Homo sapiens SELS, Selenoprotein S

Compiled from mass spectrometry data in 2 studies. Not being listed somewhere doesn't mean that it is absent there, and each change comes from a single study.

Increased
day 4 of differentiation vs day 0 iPSCs, in human Ff-I01 iPSCs differentiated into hepatocyte-like cells in 2D culture: 4.4x (n=2)
day 7 of differentiation vs day 0 iPSCs, in human Ff-I01 iPSCs differentiated into hepatocyte-like cells in 2D culture: 4.2x (n=3)
day 9 of differentiation vs day 0 iPSCs, in human Ff-I01 iPSCs differentiated into hepatocyte-like cells in 2D culture: 4.1x (n=3)
day 11 of differentiation vs day 0 iPSCs, in human Ff-I01 iPSCs differentiated into hepatocyte-like cells in 2D culture: 3.6x (n=3); this study has 3 more such comparisons
day 59 duct-like organoids vs day 13 pancreatic progenitors, in pancreatic cells differentiated in vitro from human embryonic stem cell line HUES8: 1.6x (n=3)